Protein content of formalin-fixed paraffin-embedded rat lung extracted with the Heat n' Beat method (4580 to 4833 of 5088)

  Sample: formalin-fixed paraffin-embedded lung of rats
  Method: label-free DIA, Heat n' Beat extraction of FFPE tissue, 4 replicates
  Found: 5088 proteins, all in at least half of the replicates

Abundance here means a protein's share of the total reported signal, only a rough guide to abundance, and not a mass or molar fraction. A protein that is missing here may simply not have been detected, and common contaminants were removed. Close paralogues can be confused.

gene,accession,protein name,abundance (ppm),detected in
Col11a1,P20909,Collagen alpha-1(XI) chain,4.9,4/4
Ift140,F1LY69,Intraflagellar transport protein 140 homolog,4.9,2/4
Phf10,Q4V7A6,PHD finger protein 10,4.9,3/4
Mrps34,D4ABM5,SplA/ryanodine receptor domain and SOCS box containing 3,4.9,4/4
Ankmy2,A0A0G2K8N6,Ankyrin repeat and MYND domain-containing protein 2,4.9,4/4
Mgmt,P24528,Methylated-DNA--protein-cysteine methyltransferase,4.9,4/4
Mrpl41,Q5BJX1,Large ribosomal subunit protein mL41,4.9,4/4
Morf4l1,Q6AYU1,Mortality factor 4-like protein 1,4.9,4/4
Sars2,A0A8I5ZQR8,"Serine--tRNA ligase, mitochondrial",4.9,4/4
Ift172,A0A096MJL0,Intraflagellar transport 172,4.9,4/4
Trabd,D3ZML4,TraB domain containing,4.9,4/4
Rbm45,Q8CFD1,RNA-binding protein 45,4.9,3/4
Mtx3,A0A8I6A0M4,,4.9,3/4
Pigt,A0A8I6GIH3,"Phosphatidylinositol glycan anchor biosynthesis, class T",4.9,3/4
Aars2,D3ZX08,"Alanine--tRNA ligase, mitochondrial",4.9,4/4
Tbk1,D4A7D3,Serine/threonine-protein kinase TBK1,4.9,4/4
AABR07071101.1,D3ZQT0,Glyceraldehyde-3-phosphate dehydrogenase,4.9,2/4
Hat1,Q5M939,Histone acetyltransferase type B catalytic subunit,4.9,4/4
Qrich1,A0A8I6AW46,Glutamine-rich 1,4.8,4/4
Uqcr10,B2RYX1,Complex III subunit 9,4.8,4/4
Txlna,B2GV14,Taxilin alpha,4.8,4/4
Dnaaf2,Q5FVL7,Protein kintoun,4.8,2/4
Psme3ip1,F7EUG6,,4.8,4/4
Mtr,Q9Z2Q4,Methionine synthase,4.8,3/4
Wdr19,F1LV01,WD repeat-containing protein 19,4.8,4/4
Smg6,D4A589,Telomerase-binding protein EST1A,4.8,4/4
Tmf1,A0A0G2JZ48,TATA element modulatory factor 1,4.8,4/4
Aptx,Q8K4H4,Aprataxin,4.8,4/4
Cyp2d4,Q64680,Cytochrome P450 2D4,4.8,4/4
Ciao3,Q5BK18,Cytosolic iron-sulfur assembly component 3,4.8,4/4
Skap2,Q920G0,Src kinase-associated phosphoprotein 2,4.8,4/4
Spesp1,A0JPP4,Sperm equatorial segment protein 1,4.8,2/4
Bcar1,Q63767,Breast cancer anti-estrogen resistance protein 1,4.8,4/4
Cab39l,A0A8I6AF07,,4.8,4/4
Abhd12,Q6AYT7,Lysophosphatidylserine lipase ABHD12,4.8,4/4
Brd2,Q6MGA9,Bromodomain-containing protein 2,4.8,4/4
Dap3,A0A8I6GLX9,Small ribosomal subunit protein mS29,4.7,4/4
Speg,Q63638,Striated muscle-specific serine/threonine-protein kinase,4.7,4/4
Ift46,A0A8L2R0P7,Intraflagellar transport protein 46 homolog,4.7,4/4
Ift22,Q5FVJ7,Intraflagellar transport protein 22 homolog,4.7,2/4
Bod1l1,A0A8I6A1A3,Biorientation of chromosomes in cell division 1-like 1,4.7,4/4
Mapk7,P0C865,Mitogen-activated protein kinase 7,4.7,3/4
Pfkfb4,P25114,"6-phosphofructo-2-kinase/fructose-2,6-bisphosphatase 4",4.7,4/4
Rab3a,P63012,Ras-related protein Rab-3A,4.7,4/4
Champ1,B5DEG7,,4.7,4/4
C2cd2l,A0A0G2K2V4,C2CD2-like,4.7,4/4
Adgrl3,Q9Z173,Adhesion G protein-coupled receptor L3,4.7,4/4
Fut8,Q6EV76,"Alpha-(1,6)-fucosyltransferase",4.7,4/4
Ipo13,Q9JM04,Importin-13,4.7,3/4
Ppm1h,Q5M821,Protein phosphatase 1H,4.7,4/4
Cd151,Q9QZA6,CD151 antigen,4.7,4/4
Arhgap6,A0A8I5ZJJ6,Rho GTPase activating protein 6,4.7,4/4
Atxn3,O35815,Ataxin-3,4.7,4/4
Tubgcp3,A0A0G2JUU7,Tubulin gamma complex component 3,4.7,4/4
Araf,P14056,Serine/threonine-protein kinase A-Raf,4.7,4/4
Tbc1d8b,A0A0G2K9M5,TBC1 domain family member 8B,4.6,4/4
Dapk2,A0A8I6GD46,non-specific serine/threonine protein kinase,4.6,4/4
Klhdc4,A0A8I5XWU7,Kelch domain containing 4,4.6,4/4
Ppp1r37,B2RYF1,Protein phosphatase 1 regulatory subunit 37,4.6,4/4
Khdrbs3,F1LMN8,"KH RNA binding domain containing, signal transduction associated 3",4.6,4/4
Tars2,Q68FW7,"Threonine--tRNA ligase, mitochondrial",4.6,4/4
Foxk1,D3ZU55,Forkhead box protein K1,4.6,4/4
Piezo1,Q0KL00,Piezo-type mechanosensitive ion channel component 1,4.6,4/4
Bop1,Q562C2,Ribosome biogenesis protein BOP1,4.6,4/4
Ctdspl,M0R4W4,protein-serine/threonine phosphatase,4.6,4/4
Trim33,D3ZUK4,Tripartite motif-containing 33,4.6,3/4
Kifc1,Q5XI63,Kinesin-like protein KIFC1,4.6,3/4
Pacrg,A0A8I6AHI9,Parkin coregulated,4.6,4/4
Hspb7,F7FKI8,Heat shock protein beta-7,4.6,4/4
Btaf1,A0A8I5ZQD2,B-TFIID TATA-box binding protein associated factor 1,4.6,4/4
Heatr5b,A0A8I6GJQ5,HEAT repeat-containing protein 5B,4.6,4/4
Dnajb13,Q5YKV6,DnaJ homolog subfamily B member 13,4.6,3/4
Ubap1,Q5XIS7,Ubiquitin-associated protein 1,4.6,3/4
Cfap298,Q5U3Z0,Cilia- and flagella-associated protein 298,4.5,2/4
Bbs9,A0A1B0GWV7,Bardet-Biedl syndrome 9,4.5,2/4
Mier1,A0A8I5ZWG7,Mesoderm induction early response protein 1,4.5,4/4
Med11,A0A0G2K2A7,Mediator of RNA polymerase II transcription subunit 11,4.5,2/4
Pdcd2,P47816,Programmed cell death protein 2,4.5,4/4
Sde2,Q5BJN8,UBL fusion protein SDE2,4.5,4/4
Ptpn13,A0A0G2K1K1,Tyrosine-protein phosphatase non-receptor type 13,4.5,3/4
Gnpnat1,B1H249,,4.5,4/4
Pip4k2b,O88377,Phosphatidylinositol 5-phosphate 4-kinase type-2 beta,4.5,4/4
Zzef1,D3ZG78,Zinc finger ZZ-type and EF-hand domain containing 1,4.5,4/4
Stat5a,A0A8I6A7C8,Signal transducer and activator of transcription,4.5,4/4
Pex1,A0A8I6ALA5,Peroxisomal ATPase PEX1,4.5,3/4
Ift81,A0A8I6A5Q9,Intraflagellar transport protein 81 homolog,4.5,3/4
Timm8b,P62078,Mitochondrial import inner membrane translocase subunit Tim8 B,4.5,3/4
Dnajc21,A0A0G2QC19,DnaJ heat shock protein family (Hsp40) member C21,4.5,4/4
Ddx50,A0A8I6AUH3,RNA helicase,4.5,4/4
Mdn1,A0A0G2K9L9,Midasin,4.5,4/4
P3h1,Q9R1J8,Prolyl 3-hydroxylase 1,4.5,4/4
Sorl1,P0DSP1,Sortilin-related receptor,4.5,4/4
Gnpat,Q9ES71,Dihydroxyacetone phosphate acyltransferase,4.4,3/4
Nrm,Q6MG14,Nurim,4.4,4/4
Cops7b,D3ZU52,COP9 signalosome subunit 7B,4.4,4/4
Itih5,A0A8I5ZZF0,Inter-alpha-trypsin inhibitor heavy chain 5,4.4,2/4
Dhx29,D3ZHW0,ATP-dependent RNA helicase DHX29,4.4,4/4
Riox2,A0A0A0MXT5,Bifunctional lysine-specific demethylase and histidyl-hydroxylase,4.4,4/4
Sugp1,Q68FU8,SURP and G-patch domain-containing protein 1,4.4,4/4
Slc27a6,D4A2B8,Long-chain-fatty-acid--CoA ligase,4.4,3/4
Echdc3,Q3MIE0,"Enoyl-CoA hydratase domain-containing protein 3, mitochondrial",4.4,2/4
Sptlc2,Q3B7D2,Serine palmitoyltransferase 2,4.4,4/4
Sgf29,P0C606,SAGA-associated factor 29,4.4,4/4
Vhl,Q64259,von Hippel-Lindau disease tumor suppressor,4.4,4/4
Supv3l1,Q5EBA1,"ATP-dependent RNA helicase SUPV3L1, mitochondrial",4.4,4/4
Npr3,P41740,Atrial natriuretic peptide receptor 3,4.4,4/4
Cyp2c23,P24470,Cytochrome P450 2C23,4.4,3/4
Baiap2l1,Q3KR97,BAR/IMD domain-containing adapter protein 2-like 1,4.4,2/4
Phospho1,A0A8I6A6B0,Phosphoethanolamine/phosphocholine phosphatase,4.4,3/4
Nelfcd,A0A8I6B5Y3,Negative elongation factor complex member C/D,4.4,2/4
Pdzk1ip1,Q923S2,PDZK1-interacting protein 1,4.3,3/4
Gpsm1,Q9R080,G-protein-signaling modulator 1,4.3,4/4
Sgpp1,Q99P55,Sphingosine-1-phosphate phosphatase 1,4.3,4/4
Samd4b,D4A769,Sterile alpha motif domain containing 4B,4.3,4/4
Antxr2,A0A8I6A282,,4.3,4/4
G6pc1,A0A8I5ZP59,Proteasome activator complex subunit 3,4.3,4/4
Mroh1,A0A0G2JV05,Maestro heat-like repeat family member 1,4.3,4/4
Paxbp1,D4A8C8,PAX3 and PAX7 binding protein 1,4.3,4/4
Rnf214,A0A8I6AH44,Ring finger protein 214,4.3,3/4
Deptor,A0A8I5ZQX9,DEP domain containing MTOR-interacting protein,4.3,4/4
Cdc37l1,A0A0G2JYM6,Hsp90 co-chaperone Cdc37-like 1,4.3,2/4
Vps53,A0A8I5ZUQ6,Vacuolar protein sorting-associated protein 53 homolog,4.3,4/4
Atp6v1c2,Q6AYE4,V-type proton ATPase subunit C 2,4.3,2/4
Rbfox2,A1A5R1,RNA binding protein fox-1 homolog 2,4.2,4/4
Otulin,B0BMY6,ubiquitinyl hydrolase 1,4.2,4/4
Cfap410,A0A8I6G609,,4.2,4/4
Ppp1r9a,A0A8I5ZL80,"Protein phosphatase 1, regulatory subunit 9A",4.2,3/4
Trmt5,A0A0G2JU45,tRNA (guanine(37)-N1)-methyltransferase,4.2,4/4
Dido1,A0A8I5ZXE0,Death-inducer obliterator 1,4.2,4/4
Plscr2,A0A0G2JYB5,,4.2,3/4
Plekhh2,D3ZNS6,"Pleckstrin homology, MyTH4 and FERM domain containing H2",4.2,4/4
Pcid2,A0A8I5ZTF8,PCI domain-containing protein 2,4.2,3/4
Glb1l,B1WBS6,"Galactosidase, beta 1-like",4.2,2/4
Mrps18a,Q6PDU2,Mitochondrial ribosomal protein S18A,4.2,4/4
Nsdhl,Q5PPL3,"Sterol-4-alpha-carboxylate 3-dehydrogenase, decarboxylating",4.1,2/4
Ssh2,A0A8I6ATT8,protein-serine/threonine phosphatase,4.1,2/4
Trappc2l,B2RYU6,Trafficking protein particle complex subunit 2-like protein,4.1,4/4
Taf6,Q63801,Transcription initiation factor TFIID subunit 6,4.1,4/4
Zng1,Q99MB4,Zinc-regulated GTPase metalloprotein activator 1,4.1,3/4
F13b,A0A0G2KAS2,Coagulation factor XIII B chain,4.1,3/4
Ccnk,A0A8I6B4N3,,4.1,3/4
Naa30,D3ZWS6,N-alpha-acetyltransferase 30,4,4/4
Zfp800,A0A0G2JY61,Zinc finger protein 800,4,3/4
Gckr,Q07071,Glucokinase regulatory protein,4,4/4
Dpy19l1,D4AD75,Protein C-mannosyl-transferase DPY19L1,4,4/4
Nme5,D3ZH90,Nucleoside diphosphate kinase homolog 5,4,3/4
Rsph1,A0A0G2K6K4,,4,4/4
Afap1,Q8VH46,Actin filament-associated protein 1,4,4/4
Mrpl28,D3ZJY1,Large ribosomal subunit protein bL28m,4,4/4
Rer1,A0A8I5Y882,,4,4/4
Gtf2e1,G3V992,General transcription factor IIE subunit 1,4,4/4
Os9,Q5RKH6,Protein OS-9,4,4/4
Abhd10,Q5I0K5,"Palmitoyl-protein thioesterase ABHD10, mitochondrial",3.9,4/4
Ak7,A0A0G2JZ71,Adenylate kinase 7,3.9,3/4
Klhdc7a,M0R439,Kelch domain containing 7A,3.9,2/4
Crym,Q9QYU4,Ketimine reductase mu-crystallin,3.9,3/4
Cyb5r2,Q6AY12,NADH-cytochrome b5 reductase 2,3.9,4/4
Dnajb12,F7F4L4,DnaJ heat shock protein family (Hsp40) member B12,3.9,3/4
Sirt1,A0A8I6A306,,3.9,4/4
Impact,Q5GFD9,Protein IMPACT,3.9,4/4
Fn3k,D3ZZU8,protein-ribulosamine 3-kinase,3.9,4/4
Sik3,A0A8I6A0T3,Serine/threonine-protein kinase SIK3,3.9,4/4
Dpcd,Q6AYM4,Protein DPCD,3.9,4/4
Exd2,A0A8I5ZQG7,,3.9,4/4
Pde4dip,Q9WUJ3,Myomegalin,3.8,4/4
Galnt1,Q10473,Polypeptide N-acetylgalactosaminyltransferase 1,3.8,4/4
Lmtk2,A0A8I5ZW62,non-specific serine/threonine protein kinase,3.8,4/4
Kbtbd11,D4A5J1,Kelch repeat and BTB domain containing 11,3.8,2/4
Thnsl1,E9PTK4,Threonine synthase-like 1,3.8,3/4
Fnta,Q5RKJ4,Protein farnesyltransferase/geranylgeranyltransferase type-1 subunit alpha,3.8,4/4
Fto,Q2A121,Alpha-ketoglutarate-dependent dioxygenase FTO,3.8,4/4
Pkp3,A0A8I5YBE4,Plakophilin-3,3.8,4/4
Iqsec1,A0A0G2JUG7,IQ motif and SEC7 domain-containing protein 1,3.8,4/4
Dhx8,A0A0G2K283,ATP-dependent RNA helicase DHX8,3.8,4/4
Rbm28,A0A0G2JVD0,RNA-binding protein 28,3.8,4/4
Acsm5,Q6AYT9,"Acyl-coenzyme A synthetase ACSM5, mitochondrial",3.7,4/4
Brat1,A0A8I6A979,Integrator complex assembly factor BRAT1,3.7,4/4
Slc27a3,D3ZJA9,long-chain-fatty-acid--CoA ligase,3.7,4/4
Ift70a2,Q4QQS2,Intraflagellar transport protein 70A2,3.7,4/4
Katnal1,Q5XIK7,Katanin p60 ATPase-containing subunit A-like 1,3.7,3/4
Isoc2,Q5U3Z3,Isochorismatase domain-containing protein 2,3.7,2/4
Gja1,P08050,Gap junction alpha-1 protein,3.7,4/4
Eed,A0A8I6A2I3,,3.7,4/4
Rrp12,M0R3M8,Ribosomal RNA processing 12,3.7,4/4
Iqank1,A0A8I5ZZ17,IQ motif and ankyrin repeat containing 1,3.7,2/4
Mrpl34,F7FGS0,Large ribosomal subunit protein bL34m,3.7,3/4
Anapc5,A1L1K3,Anaphase-promoting complex subunit 5,3.7,2/4
Sestd1,A0A8I6AT73,SEC14 domain and spectrin repeat-containing protein 1,3.7,4/4
Cyp51a1,Q64654,Lanosterol 14-alpha demethylase,3.7,4/4
Parp10,A0A8I6AH37,Poly [ADP-ribose] polymerase,3.7,4/4
Pm20d2,D4AAB5,Xaa-Arg dipeptidase,3.6,4/4
Qtrt1,Q4QR99,Queuine tRNA-ribosyltransferase catalytic subunit 1,3.6,3/4
Wdr47,G3V9M3,WD repeat domain 47,3.6,4/4
Hsd11b2,P50233,11-beta-hydroxysteroid dehydrogenase type 2,3.6,4/4
Mrps17,D3ZTR1,,3.6,3/4
Nmt2,A0A8I5ZWZ4,Glycylpeptide N-tetradecanoyltransferase,3.6,4/4
Slc12a4,Q63632,Solute carrier family 12 member 4,3.6,3/4
Ifit2,Q4V8H9,Interferon-induced protein with tetratricopeptide repeats 2,3.6,4/4
Gas2l1,D3ZR69,,3.6,4/4
Casc3,A0A8I6AAV4,Protein CASC3,3.6,4/4
Slc25a51,Q52KK3,Mitochondrial nicotinamide adenine dinucleotide transporter SLC25A51,3.5,4/4
Ccdc88a,A0A8I5ZW24,Coiled coil domain containing 88A,3.5,4/4
Wars2,F1M8H2,tryptophan--tRNA ligase,3.5,4/4
Ctr9,A0A8I5ZQE7,RNA polymerase-associated protein CTR9 homolog,3.5,4/4
Yipf3,Q6TUD4,Protein YIPF3,3.5,4/4
Lias,Q5XIH4,"Lipoyl synthase, mitochondrial",3.5,2/4
Slc38a10,E9PT23,Solute carrier family 38 member 10,3.5,4/4
Nudt18,Q641Y7,8-oxo-dGDP phosphatase NUDT18,3.5,4/4
Cnot11,B0BNA9,CCR4-NOT transcription complex subunit 11,3.5,4/4
Ddhd1,A0A8I5ZK24,,3.4,4/4
Arhgef16,B2GUW2,LOC687105 protein,3.4,3/4
Lrrc41,Q5M9H1,Leucine-rich repeat-containing protein 41,3.4,4/4
Fnbp4,F1MAK1,Formin binding protein 4,3.4,3/4
Kif27,Q7M6Z5,Kinesin-like protein KIF27,3.4,4/4
Phykpl,A0A0G2K1L2,5-phosphohydroxy-L-lysine phospho-lyase,3.4,3/4
Bcl7b,A0A8I6ARW9,BAF chromatin remodeling complex subunit BCL7B,3.4,4/4
Nphp1,D3ZJ87,Nephrocystin-1,3.4,3/4
Nol6,A0A0G2QC27,Nucleolar protein 6,3.3,4/4
Maea,Q5RKJ1,E3 ubiquitin-protein transferase MAEA,3.3,2/4
Dcun1d5,Q5PPL2,DCN1-like protein 5,3.3,4/4
Uimc1,Q5PQK4,BRCA1-A complex subunit RAP80,3.3,4/4
Cnnm3,D4ACK7,Metal transporter,3.3,3/4
Trio,F1M0Z1,Triple functional domain protein,3.3,4/4
Atpaf2,D3ZTW7,ATP synthase mitochondrial F1 complex assembly factor 2,3.3,4/4
Spag1,Q5U2X2,Sperm-associated antigen 1,3.3,3/4
Tbc1d5,A0A0G2K712,TBC1 domain family member 5,3.3,4/4
Tyw1,A0A8I6AB63,tRNA 4-demethylwyosine synthase (AdoMet-dependent),3.3,3/4
Taf4,A0A0G2K849,TATA-box binding protein associated factor 4,3.3,3/4
Med8,A0A8I6AU03,Mediator of RNA polymerase II transcription subunit 8,3.3,4/4
Rfc3,Q5M830,Replication factor C subunit 3,3.3,4/4
Dohh,Q5PPJ4,Deoxyhypusine hydroxylase,3.3,4/4
Ppat,P35433,Amidophosphoribosyltransferase,3.2,4/4
Ptpn9,Q641Z2,Tyrosine-protein phosphatase non-receptor type 9,3.2,4/4
Hk3,P27926,Hexokinase-3,3.2,4/4
Nosip,A0A8I5ZL30,Nitric oxide synthase-interacting protein,3.2,3/4
Arap3,A0A0G2JUX2,"ArfGAP with RhoGAP domain, ankyrin repeat and PH domain 3",3.2,4/4
Ankhd1,A0A0G2K916,,3.2,4/4
Atp1a3,P06687,Sodium/potassium-transporting ATPase subunit alpha-3,3.2,2/4
Sfnl1,Q5EBB0,Similar to 14-3-3 protein sigma,3.2,3/4
Acad10,A0A8I6A4Z6,"Acyl-CoA dehydrogenase family, member 10",3.2,4/4
Psmd10,Q9Z2X3,26S proteasome non-ATPase regulatory subunit 10,3.2,3/4
Timm22,Q9JKW1,Mitochondrial import inner membrane translocase subunit Tim22,3.2,3/4
Ccdc186,A0A0G2K8K1,Coiled-coil domain containing 186,3.2,2/4
Mphosph8,G3V8T1,M-phase phosphoprotein 8,3.2,3/4
Txnrd3,A0A0G2K764,,3.1,3/4
Pm20d1,F1M0Q9,N-fatty-acyl-amino acid synthase/hydrolase PM20D1,3.1,3/4
Msto1,D3ZMW3,Protein misato homolog 1,3.1,4/4
Pagr1,Q5M865,PAXIP1-associated glutamate-rich protein 1,3.1,4/4
Dnali1,Q4FZV3,Axonemal dynein light intermediate polypeptide 1,3.1,2/4
Sgca,A0A8I5Y0I5,"Sarcoglycan, alpha",3.1,2/4
Castor1,Q5BJZ0,Cytosolic arginine sensor for mTORC1 subunit 1,3.1,3/4
Mrpl48,D3ZDX7,Mitochondrial ribosomal protein L48,3.1,4/4
Rbm6,A0A8I6A326,RNA binding motif protein 6,3.1,3/4
Tut1,Q3MHT4,Speckle targeted PIP5K1A-regulated poly(A) polymerase,3.1,4/4